== Trmt2a (tRNA (uracil-5-)-methyltransferase homolog A) in Mus musculus [Q8BNV1] ==

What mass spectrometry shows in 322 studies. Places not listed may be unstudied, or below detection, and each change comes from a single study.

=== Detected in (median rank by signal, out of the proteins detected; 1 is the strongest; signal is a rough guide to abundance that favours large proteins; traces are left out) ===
* cortical GFP-negative cells; rank 400 of 4700 (1 study)
* N9 microglia; rank 790 of 6300 (1 study)
* blood progenitor cells; rank 1000 of 8300 (1 study)
* E0771 cells; rank 920 of 6000 (1 study)
* Th17 cells; rank 970 of 6000 (1 study)
* B16-F10 cells; rank 1100 of 7400 (1 study)
* Ba/F3 cells; rank 1000 of 4900 (3 studies, 1000 to 1100)
* bone marrow inflammatory monocytes; rank 1300 of 6700 (1 study)
* NSC-34 cells; rank 1300 of 6300 (1 study)
* embryo head; rank 1400 of 7400 (1 study)
* IMG microglial cells; rank 1400 of 7700 (2 studies, 1100 to 1800)
* ML-1 cells; rank 1400 of 7000 (1 study)
* retinal progenitor cells; rank 1200 of 4700 (1 study)
* pancreatic epithelial cells; rank 1200 of 5400 (1 study)
* AML cells; rank 1300 of 5600 (1 study)
* primary myoblasts; rank 1400 of 6000 (1 study)
* cytotoxic T cells; rank 1600 of 6600 (5 studies, 1300 to 1800)
* pre-B cells; rank 1100 of 3000 (2 studies, 450 to 1700)
* lymph node T cells; rank 1600 of 7000 (1 study)
* somites; rank 1700 of 7500 (1 study)
* anterior presomitic mesoderm; rank 1800 of 7500 (1 study)
* RAW264.7 cells; rank 1500 of 5100 (4 studies, 1200 to 1700)
* posterior presomitic mesoderm; rank 1800 of 7400 (1 study)
* activated CD4+ T cells; rank 1500 of 4600 (2 studies, 870 to 2100)
* spermatogonia; rank 1700 of 5900 (2 studies, 1400 to 2000)
* CD8+ T cells; rank 1800 of 6500 (14 studies, middle half 1400 to 2300)
* Th2 cells; rank 1900 of 7200 (2 studies, 1700 to 2100)
* CGR8 cells; rank 1700 of 6000 (1 study)
* BV-2 cells; rank 1700 of 6200 (3 studies, 1100 to 2000)
* leukemia stem cells; rank 1700 of 6100 (2 studies)
* kidney medullary cells; rank 1500 of 4200 (1 study)
* activated B cells; rank 2000 of 7800 (2 studies, 1900 to 2000)
* C2C12 cells; rank 1800 of 6100 (2 studies, 1500 to 2000)
* lineage-negative bone marrow cells; rank 1400 of 4000 (1 study)
* microglia; rank 1800 of 6300 (7 studies, 1300 to 3100)
* head; rank 1700 of 5800 (1 study)
* embryo; rank 1800 of 5700 (1 study)
* J774A.1 cells; rank 1800 of 5900 (1 study)
* BMA3.1A7 cells; rank 1800 of 5500 (1 study)
* immortalized macrophages; rank 1700 of 4900 (1 study)
* preCFU-E bone marrow progenitors; rank 1600 of 4400 (1 study)
* embryonic stem cells; rank 1700 of 5000 (23 studies, middle half 1500 to 2200)
* bone marrow pro/pre-B cells; rank 1600 of 4200 (1 study)
* neocortex; rank 1800 of 5100 (1 study)
* B cells; rank 2000 of 6800 (2 studies, 1600 to 2500)
* spermatocytes; rank 2100 of 7000 (1 study)
* activated splenocytes; rank 1800 of 5000 (1 study)
* muscle satellite cells; rank 1300 of 2700 (1 study)
* immortalized bone marrow-derived macrophages; rank 1700 of 4400 (5 studies, 1400 to 2000)
* preMegE bone marrow progenitors; rank 1600 of 4200 (1 study)
* thymus; rank 2200 of 7800 (3 studies, 2100 to 4400)
* spinal cord macrophages; rank 2300 of 8400 (1 study)
* CD4+ T cells; rank 2200 of 7100 (7 studies, 1400 to 2900)
* neuroblastoma tumor; rank 2300 of 8200 (2 studies, 1700 to 2900)
* T-cell blasts; rank 1700 of 4100 (1 study)
* MutuDC cells; rank 2100 of 6400 (1 study)
* marginal zone B cells; rank 1800 of 4900 (1 study)
* splenic marginal zone B cells; rank 1800 of 4900 (1 study)
* cancer-associated fibroblasts; rank 2000 of 5500 (1 study)
* mIMCD-3 cells; rank 1900 of 5100 (2 studies, 1700 to 2000)
* Hoxb8 progenitor cells; rank 1800 of 4800 (1 study)
* cortical astrocytes; rank 2200 of 6500 (1 study)
* spleen B cells; rank 2100 of 5900 (2 studies, 1800 to 2400)
* LSK hematopoietic stem and progenitor cells; rank 1100 of 1500 (1 study)
* fibroblasts; rank 2200 of 6400 (2 studies, 1900 to 2400)
* MEF cells; rank 1900 of 5100 (1 study)
* B16 cells; rank 2000 of 5600 (1 study)
* testis; rank 2500 of 8400 (3 studies, 660 to 4600)
* hematopoietic progenitor cells; rank 2300 of 6600 (1 study)
* hepatoma cells; rank 2600 of 8600 (1 study)
* MPC3 cells; rank 1400 of 2500 (1 study)
* reticulocytes; rank 1400 of 2500 (1 study)
* gastruloids; rank 2000 of 5000 (1 study)
* macrophages; rank 2100 of 5500 (2 studies, 970 to 3200)
* inhibitory forebrain neurons; rank 1700 of 3800 (1 study)
* T cells; rank 2200 of 6100 (3 studies, 1200 to 2700)
* iKras PDAC cells; rank 2000 of 5100 (1 study)
* pancreatic cancer organoids; rank 2100 of 5100 (1 study)
* RAW264.7 cells (Mus musculus with Streptococcus suis); rank 1500 of 2800 (1 study)
* bone marrow-derived macrophages; rank 2300 of 6200 (7 studies, 1100 to 2700)
* naive CD8+ T cells; rank 1900 of 4300 (1 study)
* lung fibroblasts; rank 2500 of 7100 (1 study)
* small cell lung cancer cells; rank 2200 of 5700 (1 study)
* lung adenocarcinoma cells; rank 2200 of 5500 (1 study)
* intestinal organoids; rank 2200 of 5300 (2 studies, 1600 to 2800)
* naive CD4+ T cells; rank 2100 of 4500 (1 study)
* GT1-7 cells; rank 1900 of 3700 (1 study)
* colon epithelial cells; rank 2600 of 6800 (3 studies, 2100 to 4300)
* NIH-3T3 cells; rank 2400 of 5700 (5 studies, 1400 to 2800)
* pancreas; rank 2700 of 7000 (3 studies, 1900 to 3800)
* spleen; rank 2800 of 7500 (9 studies, middle half 2200 to 3400)
* embryonic fibroblasts; rank 2600 of 6400 (19 studies, middle half 2300 to 2900)
* bEnd.3 cells; rank 2400 of 5300 (2 studies, 2100 to 2700)
* embryonic cerebral cortex; rank 2600 of 6200 (2 studies, 2500 to 2700)
* MH22a cells; rank 2600 of 6300 (1 study)
* Neuro-2a cells; rank 2800 of 7200 (2 studies, 2700 to 2900)
* lung tumor; rank 2400 of 5000 (2 studies, 1600 to 3100)
* CLU177 cells; rank 2200 of 4100 (1 study)
* blastocyst; rank 2200 of 4300 (2 studies, 2000 to 2500)
* γδT17 cells; rank 2700 of 6100 (1 study)
* neural stem cells; rank 2200 of 4000 (3 studies, 1800 to 2800)
* preosteoclasts; rank 2600 of 5600 (1 study)
* visceral adipose tissue; rank 3300 of 8700 (1 study)
* liver sinusoidal endothelial cells; rank 2800 of 6500 (1 study)
* AML12 cells; rank 2200 of 4100 (3 studies, 2100 to 2700)
* Pfa1 cells; rank 2200 of 4100 (1 study)
* bone marrow; rank 3100 of 7600 (2 studies, 2800 to 3400)
* spinal cord neural stem cells; rank 2600 of 5400 (1 study)
* podocytes; rank 3100 of 7400 (1 study)
* pluripotent stem cells; rank 3000 of 7000 (1 study)
* ovary; rank 3000 of 6900 (2 studies, 2900 to 3100)
* MIN6 cells; rank 2700 of 5600 (2 studies, 1800 to 3700)
* LM3 cells; rank 2800 of 5800 (1 study)
* bone marrow monocytes; rank 2300 of 4100 (1 study)
* subcutaneous adipose tissue; rank 3400 of 8700 (1 study)
* peritoneal macrophages; rank 3000 of 6800 (1 study)
* blood myeloid cells; rank 2900 of 6000 (1 study)
* LLC cells; rank 2800 of 5500 (1 study)
* muscle stem cells; rank 2900 of 5800 (2 studies, 2500 to 3200)
* glomerulus; rank 3000 of 6300 (3 studies, 2500 to 4500)
* cultured microglia; rank 3200 of 7000 (1 study)
* fetal liver HSPCs; rank 2300 of 3800 (1 study)
* Hepa 1-6 cells; rank 2900 of 6100 (2 studies, 2800 to 3100)
* hepatocytes; rank 3400 of 7700 (2 studies, 1800 to 4900)
* osteoclasts; rank 2200 of 3400 (1 study)
* ileum; rank 3000 of 6100 (1 study)
* cardiac outflow tract; rank 3100 of 6200 (1 study)
* skin fibroblasts; rank 2900 of 5400 (1 study)
* kidney glomerulus; rank 3800 of 8800 (1 study)
* cortical neurons (Mus musculus with West Nile virus); rank 2900 of 4800 (1 study)
* Hoxb8-derived macrophages; rank 2700 of 4300 (1 study)
* peritoneal mast cells; rank 2900 of 4700 (1 study)
* distal colon; rank 3200 of 6000 (1 study)
* colon (Mus musculus with Citrobacter rodentium); rank 2900 of 4700 (1 study)
* brown adipose tissue; rank 3700 of 7900 (1 study)
* forearm bone; rank 3400 of 6400 (1 study)
* nucleus pulposus; rank 2700 of 4300 (1 study)
* liver-recruited macrophages; rank 2900 of 4600 (1 study)
* round spermatids; rank 3600 of 7000 (1 study)
* colon; rank 4000 of 8800 (3 studies, 3200 to 5200)
* splenic red pulp macrophages; rank 3400 of 6400 (1 study)
* liver; rank 3500 of 6400 (26 studies, middle half 2900 to 4300)
* alveolar macrophages; rank 2700 of 4000 (1 study)
* cortical neurons; rank 3400 of 6200 (4 studies, 1400 to 4100)
* spinal cord stem cell cultures; rank 3100 of 4900 (1 study)
* gonadal white adipocytes; rank 3800 of 7600 (1 study)
* proximal colon; rank 3400 of 5900 (1 study)
* glomeruli; rank 4400 of 9700 (1 study)
* colon epithelium (Mus musculus with Citrobacter rodentium); rank 3500 of 6300 (1 study)
* small intestine; rank 3700 of 6900 (1 study)
* pancreatic cancer cells; rank 3800 of 7100 (1 study)
* hippocampal neurons; rank 4000 of 8000 (1 study)
* Paneth cells; rank 3000 of 4600 (1 study)
* natural killer cells; rank 3100 of 4600 (1 study)
* pelvis; rank 3500 of 6100 (1 study)
* pancreatic islets; rank 3800 of 7200 (4 studies, 3300 to 4400)
* mast cells; rank 3800 of 6600 (1 study)
* stomach; rank 4100 of 7700 (3 studies, 3600 to 4500)
* peritoneal exudate cells; rank 3300 of 4700 (1 study)
* kidney; rank 4000 of 6800 (6 studies, 3000 to 5500)
* brain; rank 4700 of 9400 (3 studies, 4000 to 5800)
* large intestine; rank 4300 of 7300 (1 study)
* retina; rank 4300 of 7500 (2 studies, 3800 to 4900)
* lung; rank 4200 of 7000 (9 studies, middle half 3800 to 4600)
* tenocytes; rank 4000 of 6200 (1 study)
* heart; rank 3900 of 5800 (2 studies, 3000 to 4800)
* diaphragm; rank 4000 of 6100 (1 study)
* mini-oocytes; rank 4100 of 6000 (1 study)
* thoracic aorta; rank 4700 of 7900 (1 study)
* intestinal epithelial cells; rank 4600 of 7300 (1 study)
* astrocytes; rank 4500 of 6800 (2 studies, 4200 to 4800)
* cerebellum; rank 4600 of 6900 (1 study)
* intestine; rank 5000 of 7800 (2 studies, 4800 to 5100)
* forebrain; rank 5100 of 7600 (1 study)
* primary neurons; rank 5600 of 9200 (1 study)
* striatum; rank 5800 of 8800 (1 study)
* hippocampus; rank 5900 of 8400 (1 study)

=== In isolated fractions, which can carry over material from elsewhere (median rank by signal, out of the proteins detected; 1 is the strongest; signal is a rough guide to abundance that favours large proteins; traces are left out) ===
* J774 macrophages, light membranes; rank 460 of 3100 (1 study)
* embryonic stem cells, chromatin; rank 940 of 4200 (3 studies, 800 to 1400)
* C2C12 cells, cytoplasm; rank 1400 of 6900 (1 study)
* bone marrow, cytoplasm; rank 1400 of 7300 (1 study)
* MH-S cells, extracellular vesicles; rank 1200 of 4300 (1 study)
* mesothelial cells, cytosol; rank 1300 of 4200 (1 study)
* bone marrow, membranes; rank 2500 of 8500 (1 study)

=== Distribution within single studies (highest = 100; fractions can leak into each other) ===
* microglia 100, BV-2 cells 46, cultured microglia 17
* liver 100, kidney 82, brain 55
* fractions of 4T1 cells: motile vesicles 100, large extracellular vesicles 45, small extracellular vesicles 31, blebbisomes 29, down to 2800 g pellet 24

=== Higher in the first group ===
* mouse oocytes and preimplantation embryos; 8-cell embryo vs 4-cell embryo: quantified only in 8-cell (n=3)
* primary B cells from mouse lymph nodes, activated in culture; LPS + IL-4 stimulation vs naive: 2.8x (n=3)
* CD19+ B cells sorted from lymph nodes of adult C57BL/6 mice; LPS and IL-4 (24 h) vs naive: 1.7x (n=3)
* B cells purified from lymph nodes of adult C57BL/6 mice; anti-CD40 + IL-4 (40 h) vs naive: 2x (n=3)
* B cells purified from lymph nodes of adult C57BL/6 mice; anti-IgM (40 h) vs naive: 2.2x (n=3)
* B cells purified from lymph nodes of adult C57BL/6 mice; anti-IgM + anti-CD40 (40 h) vs naive: 2.6x (n=3)
* B cells purified from lymph nodes of adult C57BL/6 mice; anti-IgM + anti-CD40 + IL-4 (40 h) vs naive: 2.5x (n=3)
* B cells purified from lymph nodes of adult C57BL/6 mice; anti-IgM + IL-4 (40 h) vs naive: 2.2x (n=3)
* blastocysts from C57BL/6J female x PWK/PhJ male mice, cultured in vitro from 8-cell embryos vs full-grown oocytes of C57BL/6J female mice; blastocyst vs full-grown oocyte: quantified only in Blastocyst (n=2)
* CD8+ T cells from wild-type mice; CD3/CD28 stimulation for 48 h vs not stimulated, Foxk1 knockout: 2.5x (n=4)
* mouse embryonic fibroblasts and early iPSC colonies during reprogramming with Yamanaka factors; day 3 vs day 0 of reprogramming, wild-type: 2.7x (n=3)
* mouse embryonic fibroblasts and early iPSC colonies during reprogramming with Yamanaka factors; day 3 vs day 0 of reprogramming, CYLD-deficient: 2.6x (n=3)
* intestinal epithelial cells isolated from the colon of mice; wild-type Citrobacter rodentium infection vs uninfected: 1.5x (n=2)
* cultured mouse keratinocytes co-cultured with dermal fibroblasts; Foxn1 overexpression vs GFP control, both in normoxia: 3.1x
* cultured mouse keratinocytes co-cultured with dermal fibroblasts; Foxn1 overexpression vs GFP control, both in hypoxia: 5.5x
* cytoplasmic fraction of livers from 3-month-old C57BL/6 mice; hepatocyte-specific Atg7 knockout vs control: 2.5x
* naive CD4+ T cells purified from spleens of mice; 24 h activation with anti-CD3/CD28 vs resting, young mice: 11x (n=3)
* cultured NG2-positive pericytes from mouse skin; siRNA knockdown vs negative control siRNA: 2.8x (n=3)
* sorted blood reticulocytes of mice; Ube2h conditional knockout (Vav1-Cre) vs wild type: 1.4x (n=3)
* sorted male germ cells from mouse testis; round spermatids vs late diplotene spermatocytes: 2.2x (n=3)

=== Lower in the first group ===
* single pre-implantation mouse embryos; mTOR inhibitor (5 days) vs normal E4.5: 1.9x (n=4)
* brain of C57BL/6J mice; 4 weeks vs 1 week of age: 2.4x (n=9)
* CD8 T cells sorted from lymph nodes of P14 TCR-transgenic mice after in vitro peptide stimulation; PD184352 (2 uM) vs no inhibitor, both GP33-stimulated for 24 h: 2x (n=3)
* CD8 T cells from spleen of mice; Ant2 knockout vs wild type: quantified only in Wild type (n=5)
* EpCAM+ colonic epithelial cells sorted from distal colon of C57BL/6 mice; C. rodentium-attached vs non-attached cells, wild-type infection at 6 dpi: 1.6x (n=3)
* EpCAM+ colonic epithelial cells sorted from distal colon of C57BL/6 mice; C. rodentium-attached vs non-attached cells, CRM12 infection at 6 dpi: 1.6x (n=3)
* cultured mouse cells with mutant ZNG1 vs cultured mouse cells with wild-type ZNG1; ZNG1 mutant vs wild type, both with Beng50: 1.5x (n=4)
* neutrophils differentiated from mouse Hoxb8 cells for 4 days vs mouse Hoxb8 cell-derived progenitors, before differentiation; day 4 neutrophils vs day 0 progenitors, control cells: 5.1x (n=3)
* mini-gut organoids grown from mouse Lgr5+ intestinal stem cells in Matrigel; differentiated enterocyte-like state (Wnt inhibition with IWP-2) vs crypt-like state (Wnt stimulation with CHIR99021): 2.3x (n=3)
* mini-gut organoids grown in Matrigel from mouse Lgr5+ intestinal stem cells; differentiated (Wnt inhibition, IWP-2) vs crypt-like (Wnt stimulation, CHIR99021): 2.2x (n=3)
* kidney of C57BL/6J mice; 4 weeks vs 1 week of age: 1.6x (n=10)
* mouse embryonic fibroblast (MEF) cells; osmotic stress (sucrose 450 mosm/L, 24 h) vs control medium, both Bpgm knockdown: 1.6x (n=5)
* allograft tumors of mouse melanoma cells grown in C57BL/6 mice; Ndufs4 knockout vs non-targeting control: 1.4x (n=4)
* neocortex lysate of CD-1 mice; E15.5 vs E14: 1.6x (n=3)
* oocytes isolated from mouse ovaries; postnatal day 5 vs day 2: quantified only in P2 (n=6)
* sorted male germ cells from mouse testis; zygotene vs leptotene spermatocytes: 1.8x (n=3)
* sorted male germ cells from mouse testis; early pachytene vs zygotene spermatocytes: 1.8x (n=3)
* subcutaneous white adipose tissue of male C57BL/6J mice; cold (5 °C) vs thermoneutral (30 °C), 3 weeks: 1.6x (n=5)

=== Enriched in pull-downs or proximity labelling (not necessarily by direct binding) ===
* anti-GFP pull-downs from mouse MIN6 cells expressing GFP-liprin-α1 vs anti-GFP pull-downs from mouse MIN6 cells expressing GFP; GFP-liprin-α1 pull-down vs GFP alone, basal glucose: quantified only in Liprin basal (n=3)
* streptavidin pull-downs of APEX2-biotinylated proteins from the striatum of adult mice with Anxa1-Cre-targeted dopamine axons; Anxa1-Cre APEX2 pull-down vs Cre-negative control, Lrrk2 G2019S vehicle: quantified only in G2019S vehicle (n=3)

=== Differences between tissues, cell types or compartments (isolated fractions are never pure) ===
* extracellular vesicles from mouse 4T1 breast cancer cells; MoVes vs small EVs: 3.6x higher (n=3)
* Mus musculus bone marrow monocytes; CD11b-high vs CD11b-low precursors, both from control mice: 1.9x lower (n=4)
* Mus musculus; GFP-positive interneurons vs GFP-negative cells, both sham: 2x lower (n=6)
* Mus musculus; kidney vs brain: 1.5x higher (n=2)
* Mus musculus; liver vs brain: 1.8x higher (n=2)
* Mus musculus T-cell blasts; exosomes vs parental cell lysate: 13x lower (n=3)
* Mus musculus T-cell blasts; exosomes vs parental cell lysate: 2.1x higher (n=3)
* Mus musculus; thymus vs spleen: quantified only in thymus (n=3)